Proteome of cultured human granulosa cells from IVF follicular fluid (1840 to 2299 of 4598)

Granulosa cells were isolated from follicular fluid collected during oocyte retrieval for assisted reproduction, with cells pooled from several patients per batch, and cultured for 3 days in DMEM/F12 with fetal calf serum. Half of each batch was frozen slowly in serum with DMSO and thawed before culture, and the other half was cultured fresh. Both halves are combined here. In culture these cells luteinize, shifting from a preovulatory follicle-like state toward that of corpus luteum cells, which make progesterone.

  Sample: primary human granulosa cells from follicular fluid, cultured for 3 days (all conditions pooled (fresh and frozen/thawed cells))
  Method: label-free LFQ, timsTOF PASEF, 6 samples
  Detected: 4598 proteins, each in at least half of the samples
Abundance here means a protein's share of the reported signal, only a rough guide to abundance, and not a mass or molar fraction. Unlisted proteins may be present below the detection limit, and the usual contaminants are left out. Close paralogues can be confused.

gene	protein	abundance (ppm)	detected in
GALNS	N-acetylgalactosamine-6-sulfatase	73	6/6
TSN	Translin	73	6/6
YME1L1	ATP-dependent zinc metalloprotease YME1L1	73	6/6
ACSS2	Acetyl-coenzyme A synthetase, cytoplasmic	73	6/6
SUPT16H	FACT complex subunit SPT16	73	6/6
AIP	AH receptor-interacting protein	72	6/6
PHPT1	14 kDa phosphohistidine phosphatase	72	6/6
NARS2	Asparaginyl-tRNA synthetase	72	6/6
PEX14	Peroxisomal membrane protein PEX14	72	6/6
M6PR	Cation-dependent mannose-6-phosphate receptor	72	6/6
LARP1	La-related protein 1	72	6/6
COL4A1	Collagen alpha-1(IV) chain	72	6/6
POLR2A	DNA-directed RNA polymerase II subunit RPB1	72	6/6
CFI	Complement factor I	72	6/6
PAFAH1B3	Platelet-activating factor acetylhydrolase IB subunit alpha1	72	6/6
DCXR	L-xylulose reductase	72	6/6
SUGP2	SURP and G-patch domain-containing protein 2	72	6/6
BAX	Apoptosis regulator BAX	72	6/6
BCKDHB	2-oxoisovalerate dehydrogenase subunit beta, mitochondrial	72	6/6
MRPL46	Large ribosomal subunit protein mL46	72	6/6
PUM3	Pumilio homolog 3	72	6/6
SEC61G	Protein transport protein Sec61 subunit gamma	72	5/6
LACTB	Serine beta-lactamase-like protein LACTB, mitochondrial	72	6/6
SEPTIN11	Septin-11	71	6/6
TGM2	Protein-glutamine gamma-glutamyltransferase 2	71	6/6
GEMIN5	Gem-associated protein 5	71	6/6
ERGIC2	Endoplasmic reticulum-Golgi intermediate compartment protein 2	71	6/6
GIPC1	PDZ domain-containing protein GIPC1	71	6/6
EXOC5	Exocyst complex component 5	71	6/6
CLASP1	CLIP-associating protein 1	71	6/6
SRRM1	Serine/arginine repetitive matrix protein 1	71	6/6
PRRC2C	Protein PRRC2C	71	6/6
RAVER1	Ribonucleoprotein PTB-binding 1	71	6/6
GOLM2	Protein GOLM2	71	6/6
PEX19	Peroxisomal biogenesis factor 19	71	6/6
RPL21	Large ribosomal subunit protein eL21	70	6/6
PSMD10	26S proteasome non-ATPase regulatory subunit 10	70	6/6
PRPF4	U4/U6 small nuclear ribonucleoprotein Prp4	70	6/6
PGAM5	Serine/threonine-protein phosphatase PGAM5, mitochondrial	70	6/6
VPS18	Vacuolar protein sorting-associated protein 18 homolog	70	6/6
FEN1	Flap endonuclease 1	70	6/6
RPL27	Large ribosomal subunit protein eL27	70	6/6
GRAMD1A	Protein Aster-A	70	6/6
CISD2	CDGSH iron-sulfur domain-containing protein 2	70	6/6
CHCHD6	MICOS complex subunit MIC25	70	6/6
RPL26/RPL26L1	Large ribosomal subunit protein uL24	70	6/6
ACSF3	Malonate--CoA ligase ACSF3, mitochondrial	70	6/6
TBCD	Tubulin-specific chaperone D	70	6/6
PDLIM1	PDZ and LIM domain protein 1	70	6/6
LRRC8A	Volume-regulated anion channel subunit LRRC8A	70	6/6
TRMT61A	tRNA (adenine(58)-N(1))-methyltransferase catalytic subunit TRMT61A	69	6/6
ISG15	Ubiquitin-like protein ISG15	69	6/6
WDR26	WD repeat-containing protein 26	69	6/6
ITSN2	Intersectin-2	69	6/6
ABCC4	ATP-binding cassette sub-family C member 4	69	6/6
WASHC5	WASH complex subunit 5	69	6/6
EPS15	Epidermal growth factor receptor substrate 15	69	6/6
GOLM1	Golgi membrane protein 1	69	6/6
PML	Protein PML	69	6/6
FKBP15	FK506-binding protein 15	69	6/6
POGLUT3	Protein O-glucosyltransferase 3	69	6/6
DHODH	Dihydroorotate dehydrogenase (quinone), mitochondrial	69	6/6
APPL1	DCC-interacting protein 13-alpha	69	6/6
AP3B1	AP-3 complex subunit beta-1	69	6/6
BCKDK	Branched-chain alpha-ketoacid dehydrogenase kinase	68	6/6
PRKAR1A	cAMP-dependent protein kinase type I-alpha regulatory subunit	68	6/6
RPL7L1	Ribosomal protein uL30-like	68	6/6
OS9	Protein OS-9	68	6/6
CHD8	Chromodomain-helicase-DNA-binding protein 8	68	6/6
RBM47	RNA-binding protein 47	68	6/6
TRMT1L	tRNA (guanine(27)-N(2))-dimethyltransferase	68	6/6
GLUL	Glutamine synthetase	68	6/6
EFNB1	Ephrin-B1	68	6/6
AHCYL1/AHCYL2	S-adenosylhomocysteine hydrolase-like protein 1	68	6/6
SELENOF	Selenoprotein F	68	6/6
MYDGF	Myeloid-derived growth factor	68	6/6
OBSL1	Obscurin-like protein 1	67	6/6
PAF1	RNA polymerase II-associated factor 1 homolog	67	6/6
EFHD2	EF-hand domain-containing protein D2	67	6/6
SPART	Spartin	67	6/6
COL1A1	Collagen alpha-1(I) chain	67	6/6
DDAH2	Putative hydrolase DDAH2	67	6/6
MTR	Methionine synthase	67	6/6
OSBPL8	Oxysterol-binding protein-related protein 8	67	6/6
DNPEP	Aspartyl aminopeptidase	67	6/6
TBCB	Tubulin-folding cofactor B	67	6/6
SUPT6H	Transcription elongation factor SPT6	67	6/6
PRXL2A	Peroxiredoxin-like 2A	67	6/6
GRIPAP1	GRIP1-associated protein 1	67	6/6
USP47	Ubiquitin carboxyl-terminal hydrolase 47	67	6/6
GLOD4	Glyoxalase domain-containing protein 4	67	6/6
RPL36AL/RPL36A	Ribosomal protein eL42-like	67	6/6
RAI14	Ankycorbin	67	6/6
DCTN4	Dynactin subunit 4	67	6/6
PPP2R5D	Serine/threonine-protein phosphatase 2A 56 kDa regulatory subunit delta isoform	67	6/6
KLC2	Kinesin light chain 2	67	6/6
DNAJC11	DnaJ homolog subfamily C member 11	67	6/6
PDCD6	Programmed cell death protein 6	66	6/6
PNPLA6	Patatin-like phospholipase domain-containing protein 6	66	6/6
TXLNA	Alpha-taxilin	66	6/6
CSTF1	Cleavage stimulation factor subunit 1	66	6/6
GNAS	Guanine nucleotide-binding protein G(s) subunit alpha isoforms XLas	66	6/6
JMJD6	Bifunctional arginine demethylase and lysyl-hydroxylase JMJD6	66	6/6
CUL2	Cullin-2	66	6/6
CEBPZ	CCAAT/enhancer-binding protein zeta	66	6/6
DIABLO	Diablo IAP-binding mitochondrial protein	66	6/6
BCAT2	Branched-chain-amino-acid aminotransferase, mitochondrial	66	6/6
CHERP	Calcium homeostasis endoplasmic reticulum protein	66	6/6
LAMC1	Laminin subunit gamma-1	66	6/6
NAXE	NAD(P)H-hydrate epimerase	66	6/6
WDFY1	WD repeat and FYVE domain-containing protein 1	66	6/6
VPS45	Vacuolar protein sorting-associated protein 45	66	6/6
PITPNA	Phosphatidylinositol transfer protein alpha isoform	66	6/6
EXOC4	Exocyst complex component 4	66	6/6
TEX10	Testis-expressed protein 10	66	6/6
MTMR2	Phosphatidylinositol-3,5-bisphosphate 3-phosphatase MTMR2	66	6/6
RANBP3	Ran-binding protein 3	66	6/6
ABCB7	Iron-sulfur clusters transporter ABCB7, mitochondrial	66	6/6
HSPA13	Heat shock 70 kDa protein 13	66	6/6
PPP1R13L	RelA-associated inhibitor	66	6/6
HDAC2	Histone deacetylase 2	66	6/6
DCAF1	DDB1- and CUL4-associated factor 1	65	6/6
TMEM120A	Transmembrane protein 120A	65	6/6
MAP2K4	Dual specificity mitogen-activated protein kinase kinase 4	65	6/6
MMAB	Corrinoid adenosyltransferase MMAB	65	6/6
SUPV3L1	ATP-dependent RNA helicase SUPV3L1, mitochondrial	65	6/6
ODR4	Protein odr-4 homolog	65	6/6
POLR1A	DNA-directed RNA polymerase I subunit RPA1	65	6/6
DNAJC7	DnaJ homolog subfamily C member 7	65	6/6
TCERG1	Transcription elongation regulator 1	65	6/6
CCDC90B	Coiled-coil domain-containing protein 90B, mitochondrial	65	6/6
TRA2A	Transformer-2 protein homolog alpha	65	6/6
OGT	UDP-N-acetylglucosamine--peptide N-acetylglucosaminyltransferase 110 kDa subunit	65	6/6
MGMT	Methylated-DNA--protein-cysteine methyltransferase	65	5/6
GAPVD1	GTPase-activating protein and VPS9 domain-containing protein 1	65	6/6
SEC11A	Signal peptidase complex catalytic subunit SEC11A	65	6/6
SUPT5H	Transcription elongation factor SPT5	65	6/6
UBE2G2	Ubiquitin-conjugating enzyme E2 G2	64	6/6
PPP3CA	Protein phosphatase 3 catalytic subunit alpha	64	6/6
HSD17B7	3-keto-steroid reductase/17-beta-hydroxysteroid dehydrogenase 7	64	6/6
ZNF638	Zinc finger protein 638	64	6/6
LXN	Latexin	64	6/6
ANO8	Anoctamin-8	64	4/6
SCO1	Protein SCO1 homolog, mitochondrial	64	6/6
DEGS1	Sphingolipid delta(4)-desaturase DES1	64	6/6
TMTC3	Protein O-mannosyl-transferase TMTC3	64	6/6
CDH11	Cadherin-11	64	6/6
ABCB8	Mitochondrial potassium channel ATP-binding subunit	64	6/6
ARMCX1	Armadillo repeat-containing X-linked protein 1	64	6/6
AP3M1	AP-3 complex subunit mu-1	64	6/6
AGPAT5	1-acyl-sn-glycerol-3-phosphate acyltransferase epsilon	64	6/6
UMPS	Uridine 5'-monophosphate synthase	64	6/6
MRPL10	Large ribosomal subunit protein uL10m	64	6/6
UBQLN1	Ubiquilin-1	64	6/6
ELOVL5	Very long chain fatty acid elongase 5	64	6/6
KDM1A	Lysine-specific histone demethylase 1A	63	6/6
ATP6V1D	V-type proton ATPase subunit D	63	6/6
ADPRS	ADP-ribosylhydrolase ARH3	63	6/6
FIP1L1	Pre-mRNA 3'-end-processing factor FIP1	63	6/6
TOR1A	Torsin-1A	63	6/6
CRYBG1	Beta/gamma crystallin domain-containing protein 1	63	6/6
GBP6	Guanylate-binding protein 6	63	6/6
LIMS1	LIM and senescent cell antigen-like-containing domain protein 1	63	5/6
USP11	Ubiquitin carboxyl-terminal hydrolase 11	63	6/6
GPX8	Probable glutathione peroxidase 8	63	6/6
PI4K2A	Phosphatidylinositol 4-kinase type 2-alpha	63	6/6
TUBG1/TUBG2	Tubulin gamma-1 chain	63	6/6
GOLPH3	Golgi phosphoprotein 3	63	6/6
HSDL1	Inactive hydroxysteroid dehydrogenase-like protein 1	63	6/6
SKIC2	Superkiller complex protein 2	63	6/6
MYL9	Myosin regulatory light polypeptide 9	63	6/6
UBE3A	Ubiquitin-protein ligase E3A	62	6/6
ANTXR1	Anthrax toxin receptor 1	62	6/6
IAH1	Isoamyl acetate-hydrolyzing esterase 1 homolog	62	6/6
ARFGAP1	ADP-ribosylation factor GTPase-activating protein 1	62	6/6
CLPTM1L	Lipid scramblase CLPTM1L	62	6/6
SNRPC	U1 small nuclear ribonucleoprotein C	62	6/6
PPP5C	Serine/threonine-protein phosphatase 5	62	6/6
SEPTIN6	Septin-6	62	6/6
EBP	3-beta-hydroxysteroid-Delta(8),Delta(7)-isomerase	62	6/6
NEK9	Serine/threonine-protein kinase Nek9	62	6/6
HECTD1	E3 ubiquitin-protein ligase HECTD1	62	6/6
CHORDC1	Cysteine and histidine-rich domain-containing protein 1	62	6/6
ACBD5	Acyl-CoA-binding domain-containing protein 5	62	6/6
POLR2E	DNA-directed RNA polymerases I, II, and III subunit RPABC1	62	6/6
RBM15	RNA-binding protein 15	62	6/6
VPS28	Vacuolar protein sorting-associated protein 28 homolog	62	6/6
LYAR	Cell growth-regulating nucleolar protein	62	6/6
CD81	CD81 antigen	62	6/6
LGALS7	Galectin-7	62	6/6
CAVIN1	Caveolae-associated protein 1	62	6/6
ACTR10	Actin-related protein 10	61	6/6
LACTB2	Endoribonuclease LACTB2	61	6/6
GNA13	Guanine nucleotide-binding protein subunit alpha-13	61	6/6
LCMT1	Leucine carboxyl methyltransferase 1	61	6/6
KGD4	Alpha-ketoglutarate dehydrogenase component 4	61	6/6
COG1	Conserved oligomeric Golgi complex subunit 1	61	6/6
RPRD1B	Regulation of nuclear pre-mRNA domain-containing protein 1B	61	6/6
LUC7L3	Luc7-like protein 3	61	6/6
BRCC3	Lys-63-specific deubiquitinase BRCC36	61	6/6
IVL	Involucrin	61	6/6
SRPRA	Signal recognition particle receptor subunit alpha	61	6/6
NDUFS6	NADH dehydrogenase [ubiquinone] iron-sulfur protein 6, mitochondrial	61	6/6
SNRPG/SNRPGP15	Small nuclear ribonucleoprotein G	61	6/6
DVL2	Segment polarity protein dishevelled homolog DVL-2	61	5/6
NELFB	Negative elongation factor B	61	6/6
ECHDC3	Enoyl-CoA hydratase domain-containing protein 3, mitochondrial	61	6/6
UBTF	Nucleolar transcription factor 1	60	6/6
ATP5MG	ATP synthase F(0) complex subunit g, mitochondrial	60	6/6
SGPL1	Sphingosine-1-phosphate lyase 1	60	6/6
GSTM2	Glutathione S-transferase Mu 2	60	6/6
STRN3	Striatin-3	60	6/6
MIPEP	Mitochondrial intermediate peptidase	60	6/6
SCAMP1	Secretory carrier-associated membrane protein 1	60	6/6
TGOLN2	Trans-Golgi network integral membrane protein 2	60	6/6
UBXN6	UBX domain-containing protein 6	60	6/6
BPNT1	3'(2'),5'-bisphosphate nucleotidase 1	60	6/6
PSD3	PH and SEC7 domain-containing protein 3	60	6/6
SWAP70	Switch-associated protein 70	60	6/6
EXOC7	Exocyst complex component 7	60	6/6
ACP2	Lysosomal acid phosphatase	60	6/6
EIF2B3	Translation initiation factor eIF2B subunit gamma	59	6/6
ARAP2	Arf-GAP with Rho-GAP domain, ANK repeat and PH domain-containing protein 2	59	6/6
DYNLT1	Dynein light chain Tctex-type 1	59	6/6
MRPL4	Large ribosomal subunit protein uL4m	59	6/6
NOC3L	Nucleolar complex protein 3 homolog	59	6/6
SF3A2	Splicing factor 3A subunit 2	59	6/6
PRKAA1	5'-AMP-activated protein kinase catalytic subunit alpha-1	59	6/6
INTS3	Integrator complex subunit 3	59	6/6
LPCAT1	Lysophosphatidylcholine acyltransferase 1	59	6/6
DNAJB1	DnaJ homolog subfamily B member 1	59	6/6
UBE2V1	Ubiquitin-conjugating enzyme E2 variant 1	59	6/6
STAM	Signal transducing adapter molecule 1	59	6/6
RAB34	Ras-related protein Rab-34	59	6/6
SLC38A10	Solute carrier family 38 member 10	59	6/6
TSNAX	Translin-associated protein X	59	6/6
RPA1	Replication protein A 70 kDa DNA-binding subunit	59	6/6
EIF2B2	Translation initiation factor eIF2B subunit beta	59	6/6
EXOC8	Exocyst complex component 8	59	6/6
PTPN23	Tyrosine-protein phosphatase non-receptor type 23	59	6/6
RAE1	mRNA export factor RAE1	59	6/6
ATXN2L	Ataxin-2-like protein	59	6/6
PDP1	[Pyruvate dehydrogenase [acetyl-transferring]]-phosphatase 1, mitochondrial	59	6/6
ACP1	Low molecular weight phosphotyrosine protein phosphatase	59	6/6
TMED3	Transmembrane emp24 domain-containing protein 3	59	6/6
NOL6	Nucleolar protein 6	58	6/6
TXNDC17	Thioredoxin domain-containing protein 17	58	6/6
CNN2	Calponin-2	58	6/6
SMPD1	Sphingomyelin phosphodiesterase	58	6/6
ABHD6	Monoacylglycerol lipase ABHD6	58	6/6
TIMP1	Metalloproteinase inhibitor 1	58	6/6
ANPEP	Aminopeptidase N	58	6/6
SLC39A10	Zinc transporter ZIP10	58	6/6
VPS37B	Vacuolar protein sorting-associated protein 37B	58	6/6
BPHL	Serine hydrolase BPHL	58	6/6
TBC1D5	TBC1 domain family member 5	58	6/6
HOOK3	Protein Hook homolog 3	58	6/6
WDR3	WD repeat-containing protein 3	58	6/6
NAA25	N-alpha-acetyltransferase 25, NatB auxiliary subunit	58	6/6
TBL3	Transducin beta-like protein 3	58	6/6
STX18	Syntaxin-18	58	6/6
CRELD1	Protein disulfide isomerase CRELD1	58	6/6
NPTX2	Neuronal pentraxin-2	58	6/6
KIDINS220	Kinase D-interacting substrate of 220 kDa	58	6/6
GAR1	H/ACA ribonucleoprotein complex subunit 1	58	6/6
RPA2	Replication protein A 32 kDa subunit	57	6/6
NDRG3	Protein NDRG3	57	6/6
GRB14	Growth factor receptor-bound protein 14	57	6/6
SNRNP40	U5 small nuclear ribonucleoprotein 40 kDa protein	57	6/6
PFN2	Profilin-2	57	6/6
FMR1	Synaptic functional regulator FMR1	57	6/6
SUN1	SUN domain-containing protein 1	57	6/6
PLRG1	Pleiotropic regulator 1	57	6/6
RBM34	RNA-binding protein 34	57	6/6
CAV1	Caveolin-1	57	6/6
ERC1	ELKS/Rab6-interacting/CAST family member 1	57	6/6
DPY30	Protein dpy-30 homolog	57	6/6
PABPC4	Polyadenylate-binding protein 4	57	6/6
ORMDL2	ORM1-like protein 2	57	6/6
RINT1	RAD50-interacting protein 1	57	6/6
PPP6R3	Serine/threonine-protein phosphatase 6 regulatory subunit 3	57	6/6
TIMM13	Mitochondrial import inner membrane translocase subunit Tim13	57	6/6
COMMD9	COMM domain-containing protein 9	56	6/6
PPME1	Protein phosphatase methylesterase 1	56	6/6
NDUFV2	NADH dehydrogenase [ubiquinone] flavoprotein 2, mitochondrial	56	6/6
VWA8	von Willebrand factor A domain-containing protein 8	56	6/6
ASMTL	Probable bifunctional dTTP/UTP pyrophosphatase/methyltransferase protein	56	6/6
MSH2	DNA mismatch repair protein Msh2	56	6/6
CDV3	Protein CDV3 homolog	56	6/6
CZIB	CXXC motif containing zinc binding protein	56	6/6
SLC1A5	Neutral amino acid transporter B(0)	56	6/6
EIPR1	EARP and GARP complex-interacting protein 1	56	6/6
LIG3	DNA ligase 3	56	6/6
TBC1D23	TBC1 domain family member 23	56	6/6
MRRF	Ribosome-recycling factor, mitochondrial	56	6/6
NUP50	Nuclear pore complex protein Nup50	56	6/6
KSR1	Kinase suppressor of Ras 1	55	6/6
RAB5B	Ras-related protein Rab-5B	55	6/6
UBE2D2/UBE2D3	Ubiquitin-conjugating enzyme E2 D2	55	6/6
NAA10	N-alpha-acetyltransferase 10	55	6/6
SMPD4	Sphingomyelin phosphodiesterase 4	55	6/6
SMU1	WD40 repeat-containing protein SMU1	55	6/6
CLNS1A	Methylosome subunit pICln	55	5/6
STUB1	E3 ubiquitin-protein ligase CHIP	55	6/6
TMX4	Thioredoxin-related transmembrane protein 4	55	6/6
YIF1A	Protein YIF1A	55	6/6
MPV17	Mitochondrial inner membrane protein Mpv17	55	6/6
JPT1	Jupiter microtubule associated homolog 1	55	6/6
DTYMK	Thymidylate kinase	55	6/6
SCAP	Sterol regulatory element-binding protein cleavage-activating protein	55	6/6
PPT1	Palmitoyl-protein thioesterase 1	55	6/6
ANKFY1	Rabankyrin-5	55	6/6
PSMB10	Proteasome subunit beta type-10	55	6/6
MPRIP	Myosin phosphatase Rho-interacting protein	55	6/6
GBP2	Guanylate-binding protein 2	55	6/6
MRPL1	Large ribosomal subunit protein uL1m	55	6/6
NEU1	Sialidase-1	55	6/6
XPO5	Exportin-5	54	6/6
SLC25A12	Electrogenic aspartate/glutamate antiporter SLC25A12, mitochondrial	54	6/6
PDK3	[Pyruvate dehydrogenase (acetyl-transferring)] kinase isozyme 3, mitochondrial	54	6/6
UFD1	Ubiquitin recognition factor in ER-associated degradation protein 1	54	6/6
ZNF207	BUB3-interacting and GLEBS motif-containing protein ZNF207	54	6/6
MTHFD2	Bifunctional methylenetetrahydrofolate dehydrogenase/cyclohydrolase, mitochondrial	54	6/6
ITGB5	Integrin beta-5	54	6/6
CCDC6	Coiled-coil domain-containing protein 6	54	6/6
GCLM	Glutamate--cysteine ligase regulatory subunit	54	6/6
FNTA	Protein farnesyltransferase/geranylgeranyltransferase type-1 subunit alpha	54	6/6
SULT1A1/SULT1A2	Sulfotransferase 1A1	54	6/6
CDS2	Phosphatidate cytidylyltransferase 2	54	6/6
BRIX1	Ribosome biogenesis protein BRX1 homolog	54	6/6
BAZ1B	Tyrosine-protein kinase BAZ1B	54	6/6
UBAP2	Ubiquitin-associated protein 2	54	6/6
CWF19L1	CWF19-like protein 1	54	6/6
RAB32	Ras-related protein Rab-32	54	6/6
SELENOO	Protein adenylyltransferase SelO, mitochondrial	54	6/6
LRP8	Low-density lipoprotein receptor-related protein 8	54	6/6
SIN3A	Paired amphipathic helix protein Sin3a	54	6/6
BTN2A1	Butyrophilin subfamily 2 member A1	54	6/6
EIF1AX/EIF1AY	Eukaryotic translation initiation factor 1A, X-chromosomal	53	6/6
CPNE3	Copine-3	53	6/6
GID8	Glucose-induced degradation protein 8 homolog	53	6/6
SNX4	Sorting nexin-4	53	6/6
NOP2	28S rRNA (cytosine(4447)-C(5))-methyltransferase	53	6/6
FAH	Fumarylacetoacetase	53	6/6
LAMTOR1	Ragulator complex protein LAMTOR1	53	6/6
PNPO	Pyridoxine-5'-phosphate oxidase	53	6/6
SYPL1	Synaptophysin-like protein 1	53	6/6
WDR11	WD repeat-containing protein 11	53	6/6
MAPRE3	Microtubule-associated protein RP/EB family member 3	53	6/6
P3H4	Endoplasmic reticulum protein SC65	53	6/6
DMAC1	Distal membrane-arm assembly complex protein 1	53	6/6
GALM	Galactose mutarotase	53	6/6
TMEM87A	Transmembrane protein 87A	53	6/6
FTO	Alpha-ketoglutarate-dependent dioxygenase FTO	53	6/6
RAB3A	Ras-related protein Rab-3A	53	6/6
EPHB4	Ephrin type-B receptor 4	53	5/6
H1-0	Histone H1.0	53	6/6
OSBPL6	Oxysterol-binding protein-related protein 6	53	6/6
MYG1	MYG1 exonuclease	53	6/6
EPN1	Epsin-1	53	6/6
AKAP8L	A-kinase anchor protein 8-like	53	6/6
BIRC6	Dual E2 ubiquitin-conjugating enzyme/E3 ubiquitin-protein ligase BIRC6	52	6/6
PIGT	GPI-anchor transamidase component PIGT	52	6/6
SLC2A1	Solute carrier family 2, facilitated glucose transporter member 1	52	5/6
DDX56	Probable ATP-dependent RNA helicase DDX56	52	6/6
DNPH1	5-hydroxymethyl-dUMP N-hydrolase	52	6/6
ENSA	Alpha-endosulfine	52	6/6
VPS33A	Vacuolar protein sorting-associated protein 33A	52	6/6
SARAF	Store-operated calcium entry-associated regulatory factor	52	6/6
COG8	Conserved oligomeric Golgi complex subunit 8	52	6/6
TMX2	Thioredoxin-related transmembrane protein 2	52	6/6
VAC14	Protein VAC14 homolog	52	6/6
AAK1	AP2-associated protein kinase 1	52	6/6
CHCHD4	Mitochondrial intermembrane space import and assembly protein 40	52	6/6
KPNA2	Importin subunit alpha-1	52	6/6
DAD1	Dolichyl-diphosphooligosaccharide--protein glycosyltransferase subunit DAD1	52	6/6
DDT/DDTL	D-dopachrome decarboxylase	52	6/6
DNAJC16	DnaJ homolog subfamily C member 16	52	6/6
GTF3C1	General transcription factor 3C polypeptide 1	52	6/6
SHTN1	Shootin-1	52	6/6
PARM1	Prostate androgen-regulated mucin-like protein 1	51	6/6
RABEP1	Rab GTPase-binding effector protein 1	51	6/6
EPHX2	Bifunctional epoxide hydrolase 2	51	6/6
CIAO1	Probable cytosolic iron-sulfur protein assembly protein CIAO1	51	6/6
AREG	Amphiregulin	51	6/6
ANKLE2	Ankyrin repeat and LEM domain-containing protein 2	51	6/6
LIMD1	LIM domain-containing protein 1	51	5/6
CHPF	Chondroitin sulfate synthase 2	51	6/6
TMED1	Transmembrane emp24 domain-containing protein 1	51	6/6
GNAI3	Guanine nucleotide-binding protein G(i) subunit alpha-3	51	6/6
RDH14	Retinol dehydrogenase 14	51	6/6
CUX1	Protein CASP	51	6/6
ELOB	Elongin-B	51	6/6
YES1	Tyrosine-protein kinase Yes	51	6/6
HDAC6	Protein deacetylase HDAC6	51	6/6
GOPC	Golgi-associated PDZ and coiled-coil motif-containing protein	51	6/6
DNAJC5	DnaJ homolog subfamily C member 5	51	6/6
APOO	MICOS complex subunit MIC26	51	6/6
TCOF1	Treacle protein	51	6/6
MVK	Mevalonate kinase	51	6/6
ALG1	Chitobiosyldiphosphodolichol beta-mannosyltransferase	51	6/6
LIN7C	Protein lin-7 homolog C	51	6/6
NLE1	Notchless protein homolog 1	51	6/6
GNL3	Guanine nucleotide-binding protein-like 3	51	6/6
ATP6V1F	V-type proton ATPase subunit F	51	6/6
GPD1L	Glycerol-3-phosphate dehydrogenase 1-like protein	51	6/6
GHDC	GH3 domain-containing protein	50	6/6
C3	Complement C3	50	6/6
ADAM10	Disintegrin and metalloproteinase domain-containing protein 10	50	6/6
SRSF11	Serine/arginine-rich splicing factor 11	50	6/6
ARHGAP17	Rho GTPase-activating protein 17	50	6/6
MAGOH/MAGOHB	Protein mago nashi homolog	50	6/6
NHLRC2	NHL repeat-containing protein 2	50	6/6
NPTN	Neuroplastin	50	6/6
CARS2	Probable cysteine--tRNA ligase, mitochondrial	50	6/6
RSF1	Remodeling and spacing factor 1	50	6/6
JAGN1	Protein jagunal homolog 1	50	6/6
POLR1C	DNA-directed RNA polymerases I and III subunit RPAC1	50	6/6
PLPBP	Pyridoxal phosphate homeostasis protein	50	6/6
SCYL2	SCY1-like protein 2	50	6/6
CNIH4	Protein cornichon homolog 4	50	6/6
CRYAB	Alpha-crystallin B chain	50	6/6
GNPDA1	Glucosamine-6-phosphate deaminase 1	50	6/6
LAS1L	Ribosomal biogenesis protein LAS1L	50	6/6
SEPHS1	Selenide, water dikinase 1	50	6/6
PPP3R1	Calcineurin subunit B type 1	49	6/6
RHOT1	Mitochondrial Rho GTPase 1	49	6/6
HSPA4L	Heat shock 70 kDa protein 4L	49	6/6
AAAS	Aladin	49	6/6
MRPS9	Small ribosomal subunit protein uS9m	49	6/6
PPP6R1	Serine/threonine-protein phosphatase 6 regulatory subunit 1	49	6/6
SLC35E1	Solute carrier family 35 member E1	49	6/6
MAGT1	Dolichyl-diphosphooligosaccharide--protein glycosyltransferase subunit MAGT1	49	6/6
NUFIP2	FMR1-interacting protein NUFIP2	49	6/6
ADA	Adenosine deaminase	49	6/6
ZC3H14	Zinc finger CCCH domain-containing protein 14	49	6/6
HMGCR	3-hydroxy-3-methylglutaryl-coenzyme A reductase	49	6/6
TMEM222	Transmembrane protein 222	49	5/6
STX7	Syntaxin-7	49	6/6
SEPTIN10	Septin-10	49	6/6
NOLC1	Nucleolar and coiled-body phosphoprotein 1	49	6/6
NDUFC2	NADH dehydrogenase [ubiquinone] 1 subunit C2	49	6/6
XPOT	Exportin-T	49	6/6
ATP1B1	Sodium/potassium-transporting ATPase subunit beta-1	49	6/6
ATG4B	Cysteine protease ATG4B	49	6/6
DCUN1D1	DCN1-like protein 1	48	6/6
MAPK14	Mitogen-activated protein kinase 14	48	6/6
CUL4A	Cullin-4A	48	6/6
FUCA1	Tissue alpha-L-fucosidase	48	6/6
SCO2	Protein SCO2 homolog, mitochondrial	48	6/6
SPRYD7	SPRY domain-containing protein 7	48	6/6
ABCF3	ATP-binding cassette sub-family F member 3	48	6/6
FABP3	Fatty acid-binding protein, heart	48	6/6
SPRYD4	SPRY domain-containing protein 4	48	6/6
DDX50	ATP-dependent RNA helicase DDX50	48	6/6
SMARCA5	SWI/SNF-related matrix-associated actin-dependent regulator of chromatin subfamily A member 5	48	6/6
EXD2	Exonuclease 3'-5' domain-containing protein 2	48	6/6
DIAPH2	Protein diaphanous homolog 2	48	6/6
THOC5	THO complex subunit 5	48	6/6
UAP1	UDP-N-acetylhexosamine pyrophosphorylase	48	6/6